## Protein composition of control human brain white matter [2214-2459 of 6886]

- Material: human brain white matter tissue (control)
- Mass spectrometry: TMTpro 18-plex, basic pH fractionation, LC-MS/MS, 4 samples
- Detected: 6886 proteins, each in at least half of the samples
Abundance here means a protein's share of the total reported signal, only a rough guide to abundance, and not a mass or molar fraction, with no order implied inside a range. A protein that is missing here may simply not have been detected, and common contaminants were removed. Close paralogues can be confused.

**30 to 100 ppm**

| gene | accession | name |
| --- | --- | --- |
| ABCA8 | O94911 | ABC-type organic anion transporter ABCA8 |
| ABCB7 | O75027 | Iron-sulfur clusters transporter ABCB7, mitochondrial |
| ABHD14B | Q96IU4 | Putative protein-lysine deacylase ABHD14B |
| ABI2 | Q9NYB9 | Abl interactor 2 |
| ACIN1 | Q9UKV3 | Apoptotic chromatin condensation inducer in the nucleus |
| ACOX1 | Q15067 | Peroxisomal acyl-coenzyme A oxidase 1 |
| ACSS2 | Q9NR19 | Acetyl-coenzyme A synthetase, cytoplasmic |
| AGT | P01019 | Angiotensinogen |
| AIDA | Q96BJ3 | Axin interactor, dorsalization-associated protein |
| AIFM3 | Q96NN9 | Apoptosis-inducing factor 3 |
| AK2 | P54819 | Adenylate kinase 2, mitochondrial |
| ALDH3A2 | P51648 | Aldehyde dehydrogenase family 3 member A2 |
| ALS2 | Q96Q42 | Alsin |
| AP3B1 | O00203 | AP-3 complex subunit beta-1 |
| AP3M1 | Q9Y2T2 | AP-3 complex subunit mu-1 |
| AQP1 | A0A494C115 | Aquaporin-1 |
| ARF5 | P84085 | ADP-ribosylation factor 5 |
| ARL8A | Q96BM9 | ADP-ribosylation factor-like protein 8A |
| ARMC10 | Q8N2F6 | Armadillo repeat-containing protein 10 |
| ARMT1 | Q9H993 | Damage-control phosphatase ARMT1 |
| ARPC5 | O15511 | Actin-related protein 2/3 complex subunit 5 |
| ATAT1 | Q5SQI0 | Alpha-tubulin N-acetyltransferase 1 |
| ATCAY | Q86WG3 | Caytaxin |
| ATG12 | O94817 | Ubiquitin-like protein ATG12 |
| ATG9A | Q7Z3C6 | Autophagy-related protein 9A |
| ATL2 | Q8NHH9 | Atlastin-2 |
| ATP6AP2 | A0A1B0GTB0 | ATPase H(+)-transporting lysosomal accessory protein 2 |
| ATP6V1F | Q16864 | V-type proton ATPase subunit F |
| BABAM1 | Q9NWV8 | BRISC and BRCA1-A complex member 1 |
| BAG3 | O95817 | BAG family molecular chaperone regulator 3 |
| BCKDHB | P21953 | 2-oxoisovalerate dehydrogenase subunit beta, mitochondrial |
| BPNT1 | O95861 | 3'(2'),5'-bisphosphate nucleotidase 1 |
| BROX | Q5VW32 | BRO1 domain-containing protein BROX |
| CA4 | P22748 | Carbonic anhydrase 4 |
| CACNA2D2 | Q9NY47 | Voltage-dependent calcium channel subunit alpha-2/delta-2 |
| CACNB4 | H0Y476 | Voltage-dependent L-type calcium channel subunit beta-4 |
| CACNG2 | Q9Y698 | Voltage-dependent calcium channel gamma-2 subunit |
| CAPN5 | O15484 | Calpain-5 |
| CAPRIN1 | Q14444 | Caprin-1 |
| CBL | P22681 | E3 ubiquitin-protein ligase CBL |
| CBSL | P0DN79 | Cystathionine beta-synthase-like protein |
| CCDC22 | O60826 | Coiled-coil domain-containing protein 22 |
| CDC42EP4 | Q9H3Q1 | Cdc42 effector protein 4 |
| CHMP6 | Q96FZ7 | Charged multivesicular body protein 6 |
| CLCN4 | P51793 | H(+)/Cl(-) exchange transporter 4 |
| CMPK2 | Q5EBM0 | UMP-CMP kinase 2, mitochondrial |
| CNK3/IPCEF1 | G9CGD6 | CNK3/IPCEF1 fusion protein |
| CNTNAP4 | Q9C0A0 | Contactin-associated protein-like 4 |
| CNTNAP5 | Q8WYK1 | Contactin-associated protein-like 5 |
| COPE | O14579 | Coatomer subunit epsilon |
| COPS8 | Q99627 | COP9 signalosome complex subunit 8 |
| CRYZL1 | O95825 | Quinone oxidoreductase-like protein 1 |
| CSNK1G3 | Q9Y6M4 | Casein kinase I isoform gamma-3 |
| CTPS1 | P17812 | CTP synthase 1 |
| CUL4A | Q13619 | Cullin-4A |
| CYLD | Q9NQC7 | Ubiquitin carboxyl-terminal hydrolase CYLD |
| DAG1 | Q14118 | Dystroglycan 1 |
| DDHD2 | O94830 | Triacylglycerol hydrolase DDHD2 |
| DENND4B | O75064 | DENN domain-containing protein 4B |
| DIAPH1 | H9KV28 | Protein diaphanous homolog 1 |
| DIP2A | Q14689 | Disco-interacting protein 2 homolog A |
| DLGAP2 | A0A0G2JPE0 | Disks large-associated protein 2 |
| DNAJA3 | Q96EY1 | DnaJ homolog subfamily A member 3, mitochondrial |
| DNPEP | E5RIA4 | Aspartyl aminopeptidase |
| DOCK10 | Q96BY6 | Dedicator of cytokinesis protein 10 |
| ECI2 | A0A0C4DGA2 | Enoyl-CoA delta isomerase 2, mitochondrial |
| EHD2 | Q9NZN4 | EH domain-containing protein 2 |
| EIF2A | Q9BY44 | Eukaryotic translation initiation factor 2A |
| EIF3H | A0A087WZK9 | Eukaryotic translation initiation factor 3 subunit H |
| EIF3J | O75822 | Eukaryotic translation initiation factor 3 subunit J |
| EIF4A1 | P60842 | Eukaryotic initiation factor 4A-I |
| EIF4E | D6RBW1 | Eukaryotic translation initiation factor 4E |
| ELAVL1 | Q15717 | ELAV-like protein 1 |
| EMC3 | Q9P0I2 | ER membrane protein complex subunit 3 |
| EPHB2 | B1AKC9 | Receptor protein-tyrosine kinase |
| ERAP1 | Q9NZ08 | Endoplasmic reticulum aminopeptidase 1 |
| ERGIC1 | Q969X5 | Endoplasmic reticulum-Golgi intermediate compartment protein 1 |
| EXOC6B | Q9Y2D4 | Exocyst complex component 6B |
| FAM169A | Q9Y6X4 | Soluble lamin-associated protein of 75 kDa |
| FAM171B | Q6P995 | Protein FAM171B |
| FBXL18 | Q96ME1 | F-box/LRR-repeat protein 18 |
| FCGBP | Q9Y6R7 | IgGFc-binding protein |
| FCSK | Q8N0W3 | L-fucose kinase |
| FDXR | P22570 | NADPH:adrenodoxin oxidoreductase, mitochondrial |
| FIBP | O43427 | Acidic fibroblast growth factor intracellular-binding protein |
| FKBP5 | Q13451 | Peptidyl-prolyl cis-trans isomerase FKBP5 |
| FKBP8 | Q14318 | Peptidyl-prolyl cis-trans isomerase FKBP8 |
| FTO | A0A1B0GVH5 | Alpha-ketoglutarate-dependent dioxygenase FTO |
| GAB1 | Q13480 | GRB2-associated-binding protein 1 |
| GAD1 | Q99259 | Glutamate decarboxylase 1 |
| GFOD1 | Q9NXC2 | Glucose-fructose oxidoreductase domain-containing protein 1 |
| GNB3 | E9PCP0 | Guanine nucleotide-binding protein G(I)/G(S)/G(T) subunit beta-3 |
| GORASP2 | Q9H8Y8 | Golgi reassembly-stacking protein 2 |
| GRIA1 | P42261 | Glutamate receptor 1 |
| GRIN2B | Q13224 | Glutamate receptor ionotropic, NMDA 2B |
| GRM3 | Q14832 | Metabotropic glutamate receptor 3 |
| GRPEL1 | Q9HAV7 | GrpE protein homolog 1, mitochondrial |
| GTPBP1 | O00178 | GTP-binding protein 1 |
| HECW1 | Q76N89 | E3 ubiquitin-protein ligase HECW1 |
| HECW2 | Q9P2P5 | E3 ubiquitin-protein ligase HECW2 |
| HMGCL | P35914 | Hydroxymethylglutaryl-CoA lyase, mitochondrial |
| HNRNPA0 | Q13151 | Heterogeneous nuclear ribonucleoprotein A0 |
| HNRNPAB | D6RBZ0 | Heterogeneous nuclear ribonucleoprotein A/B |
| HNRNPH1 | E9PCY7 | Heterogeneous nuclear ribonucleoprotein H |
| HNRNPUL1 | Q9BUJ2 | Heterogeneous nuclear ribonucleoprotein U-like protein 1 |
| HSD17B8 | Q92506 | (3R)-3-hydroxyacyl-CoA dehydrogenase |
| IGHM | P01871 | Immunoglobulin heavy constant mu |
| IGSF9B | Q9UPX0 | Protein turtle homolog B |
| ILVBL | A1L0T0 | 2-hydroxyacyl-CoA lyase 2 |
| ITGA7 | Q13683 | Integrin alpha-7 |
| ITGB4 | P16144 | Integrin beta-4 |
| JPT1 | Q9UK76 | Jupiter microtubule associated homolog 1 |
| JUP | P14923 | Junction plakoglobin |
| KDSR | K7ERC8 | 3-ketodihydrosphingosine reductase |
| KIF3B | O15066 | Kinesin-like protein KIF3B |
| KLK6 | Q92876 | Kallikrein-6 |
| KNDC1 | Q76NI1 | Kinase non-catalytic C-lobe domain-containing protein 1 |
| KNG1 | P01042 | Kininogen-1 |
| LGALS3 | P17931 | Galectin-3 |
| LIPA | A0A0A0MT32 | Lysosomal acid lipase/cholesteryl ester hydrolase |
| LUC7L2 | A0A0A6YYJ8 | Putative RNA-binding protein Luc7-like 2 |
| MAGI1 | Q96QZ7 | Membrane-associated guanylate kinase, WW and PDZ domain-containing protein 1 |
| MAP3K7 | O43318 | Mitogen-activated protein kinase kinase kinase 7 |
| MCU | Q8NE86 | Calcium uniporter protein, mitochondrial |
| MEAK7 | Q6P9B6 | MTOR-associated protein MEAK7 |
| MMUT | P22033 | Methylmalonyl-CoA mutase, mitochondrial |
| MOBP | Q13875 | Myelin-associated oligodendrocyte basic protein |
| MPST | P25325 | 3-mercaptopyruvate sulfurtransferase |
| MT-ND5 | P03915 | NADH-ubiquinone oxidoreductase chain 5 |
| MTARC2 | Q969Z3 | Mitochondrial amidoxime reducing component 2 |
| MTMR2 | Q13614 | Phosphatidylinositol-3,5-bisphosphate 3-phosphatase MTMR2 |
| MTMR9 | Q96QG7 | Myotubularin-related protein 9 |
| NDUFAF4 | Q9P032 | NADH dehydrogenase [ubiquinone] 1 alpha subcomplex assembly factor 4 |
| NDUFB11 | Q9NX14 | NADH dehydrogenase [ubiquinone] 1 beta subcomplex subunit 11, mitochondrial |
| NDUFB5 | O43674 | NADH dehydrogenase [ubiquinone] 1 beta subcomplex subunit 5, mitochondrial |
| NEBL | O76041 | Nebulette |
| NEDD4L | A0A6Q8PFI7 | E3 ubiquitin-protein ligase |
| NFU1 | Q9UMS0 | NFU1 iron-sulfur cluster scaffold homolog, mitochondrial |
| NIT1 | Q86X76 | Deaminated glutathione amidase |
| NLN | Q9BYT8 | Neurolysin, mitochondrial |
| NME3 | Q13232 | Nucleoside diphosphate kinase 3 |
| NMT1 | P30419 | Glycylpeptide N-tetradecanoyltransferase 1 |
| NOS1 | C9J5P6 | Nitric oxide synthase |
| NPC1 | O15118 | NPC intracellular cholesterol transporter 1 |
| NUP205 | Q92621 | Nuclear pore complex protein Nup205 |
| NUP98 | P52948 | Nuclear pore complex protein Nup98-Nup96 |
| ODR4 | Q5SWX8 | Protein odr-4 homolog |
| OSTF1 | Q92882 | Osteoclast-stimulating factor 1 |
| OXSR1 | O95747 | Serine/threonine-protein kinase OSR1 |
| PACS2 | Q86VP3 | Phosphofurin acidic cluster sorting protein 2 |
| PALM2AKAP2 | B1ALY0 | PALM2 and AKAP2 fusion |
| PCK2 | Q16822 | Phosphoenolpyruvate carboxykinase [GTP], mitochondrial |
| PDE1A | P54750 | Dual specificity calcium/calmodulin-dependent 3',5'-cyclic nucleotide phosphodiesterase 1A |
| PDS5B | Q9NTI5 | Sister chromatid cohesion protein PDS5 homolog B |
| PFDN4 | E9PQY2 | Prefoldin subunit 4 |
| PGLS | O95336 | 6-phosphogluconolactonase |
| PGM3 | O95394 | Phosphoacetylglucosamine mutase |
| PGRMC2 | O15173 | Membrane-associated progesterone receptor component 2 |
| PHACTR1 | Q9C0D0 | Phosphatase and actin regulator 1 |
| PI4K2A | Q9BTU6 | Phosphatidylinositol 4-kinase type 2-alpha |
| PIK3CB | P42338 | Phosphatidylinositol 4,5-bisphosphate 3-kinase catalytic subunit beta isoform |
| PITPNM2 | Q9BZ72 | Membrane-associated phosphatidylinositol transfer protein 2 |
| PLAAT3 | P53816 | Phospholipase A and acyltransferase 3 |
| PLEKHA1 | Q9HB21 | Pleckstrin homology domain-containing family A member 1 |
| PPIP5K2 | O43314 | Inositol hexakisphosphate and diphosphoinositol-pentakisphosphate kinase 2 |
| PPP1R9B | Q96SB3 | Neurabin-2 |
| PRELP | P51888 | Prolargin |
| PRNP | A2A2V1 | Major prion protein |
| PRPF19 | Q9UMS4 | Pre-mRNA-processing factor 19 |
| PRPF6 | O94906 | Pre-mRNA-processing factor 6 |
| PSMD10 | B1AJY7 | 26S proteasome non-ATPase regulatory subunit 10 |
| PSMD5 | Q16401 | 26S proteasome non-ATPase regulatory subunit 5 |
| PTBP1 | A6NLN1 | Polypyrimidine tract-binding protein 1 |
| PUM1 | H0YEH2 | Pumilio homolog 1 |
| RAB33A | Q14088 | Ras-related protein Rab-33A |
| RALYL | Q86SE5 | RNA-binding Raly-like protein |
| RAPH1 | C9K0J5 | Ras association (RalGDS/AF-6) and pleckstrin homology domains 1, isoform CRA_b |
| RB1CC1 | Q8TDY2 | RB1-inducible coiled-coil protein 1 |
| RBBP9 | O75884 | Serine hydrolase RBBP9 |
| RBP7 | Q96R05 | Retinoid-binding protein 7 |
| RECQL | P46063 | ATP-dependent DNA helicase Q1 |
| RFTN1 | Q14699 | Raftlin |
| RIDA | P52758 | 2-iminobutanoate/2-iminopropanoate deaminase |
| RIPOR1 | A0A0A0MTL6 | Rho family-interacting cell polarization regulator 1 |
| RMDN1 | Q96DB5 | Regulator of microtubule dynamics protein 1 |
| RNF213 | A0A0A0MTC1 | E3 ubiquitin-protein ligase RNF213 |
| RPL17 | J3KRX5 | 60S ribosomal protein L17 |
| RPL18A | M0R3D6 | 60S ribosomal protein L18a |
| RPS6KA3 | P51812 | Ribosomal protein S6 kinase alpha-3 |
| RPS7 | P62081 | Small ribosomal subunit protein eS7 |
| RTKN | Q9BST9 | Rhotekin |
| RTN4RL2 | Q86UN3 | Reticulon-4 receptor-like 2 |
| SAFB | Q15424 | Scaffold attachment factor B1 |
| SCAMP1 | O15126 | Secretory carrier-associated membrane protein 1 |
| SCRIB | A0A669KB89 | Protein scribble homolog |
| SCYL2 | Q6P3W7 | SCY1-like protein 2 |
| SF1 | Q15637 | Splicing factor 1 |
| SF3A1 | Q15459 | Splicing factor 3A subunit 1 |
| SHANK1 | H9KV90 | SH3 and multiple ankyrin repeat domains protein 1 |
| SIK3 | H0Y4E8 | Non-specific serine/threonine protein kinase |
| SLC1A4 | P43007 | Neutral amino acid transporter A |
| SLC25A27 | O95847 | Mitochondrial uncoupling protein 4 |
| SLC32A1 | Q9H598 | Vesicular inhibitory amino acid transporter |
| SMC3 | Q9UQE7 | Structural maintenance of chromosomes protein 3 |
| SMYD5 | Q6GMV2 | Protein-lysine N-trimethyltransferase SMYD5 |
| SNCB | Q16143 | Beta-synuclein |
| SNTB2 | Q13425 | Beta-2-syntrophin |
| SRSF4 | A0A0D9SEM4 | Serine/arginine-rich-splicing factor 4 |
| STT3B | Q8TCJ2 | Dolichyl-diphosphooligosaccharide--protein glycosyltransferase subunit STT3B |
| SWAP70 | Q9UH65 | Switch-associated protein 70 |
| SYNGR3 | O43761 | Synaptogyrin-3 |
| SYT3 | Q9BQG1 | Synaptotagmin-3 |
| TACC1 | O75410 | Transforming acidic coiled-coil-containing protein 1 |
| TARS3 | A2RTX5 | Threonine--tRNA ligase 2, cytoplasmic |
| TBCE | Q15813 | Tubulin-specific chaperone E |
| THUMPD1 | Q9NXG2 | THUMP domain-containing protein 1 |
| TIMM13 | Q9Y5L4 | Mitochondrial import inner membrane translocase subunit Tim13 |
| TIMM8A | O60220 | Mitochondrial import inner membrane translocase subunit Tim8 A |
| TMED10 | P49755 | Transmembrane emp24 domain-containing protein 10 |
| TMEM35A | Q53FP2 | Novel acetylcholine receptor chaperone |
| TMLHE | Q9NVH6 | Trimethyllysine dioxygenase, mitochondrial |
| TMX4 | Q9H1E5 | Thioredoxin-related transmembrane protein 4 |
| TNXB | A0A3B3ISX9 | Tenascin-X |
| TPD52L1 | E9PNK6 | Tumor protein D53 |
| TRAPPC2L | H3BP13 | Trafficking protein particle complex subunit 2-like protein |
| TRAPPC3 | O43617 | Trafficking protein particle complex subunit 3 |
| TRAPPC8 | J3QQJ5 | Trafficking protein particle complex subunit 8 |
| TRNT1 | Q96Q11 | CCA tRNA nucleotidyltransferase 1, mitochondrial |
| TSC1 | A0A2R8Y5N2 | Hamartin |
| TSFM | P43897 | Elongation factor Ts, mitochondrial |
| TSG101 | Q99816 | Tumor susceptibility gene 101 protein |
| TSNAX | Q99598 | Translin-associated protein X |
| TTC5 | Q8N0Z6 | Tetratricopeptide repeat protein 5 |
| TTYH1 | Q9H313 | Protein tweety homolog 1 |
| TUBA1C | F5H5D3 | Tubulin alpha chain |
| TUBB2B | Q9BVA1 | Tubulin beta-2B chain |
| TWF1 | Q12792 | Twinfilin-1 |
| TXNDC5 | Q8NBS9 | Thioredoxin domain-containing protein 5 |
| UBE2I | P63279 | SUMO-conjugating enzyme UBC9 |
| UBE2Z | Q9H832 | Ubiquitin-conjugating enzyme E2 Z |
| UBL4A | P11441 | Ubiquitin-like protein 4A |
| VAMP1 | P23763 | Vesicle-associated membrane protein 1 |
| VPS28 | Q9UK41 | Vacuolar protein sorting-associated protein 28 homolog |
| WASF3 | Q9UPY6 | Actin-binding protein WASF3 |
| WDR13 | Q9H1Z4 | WD repeat-containing protein 13 |
| WDR17 | E7ESC9 | WD repeat-containing protein 17 |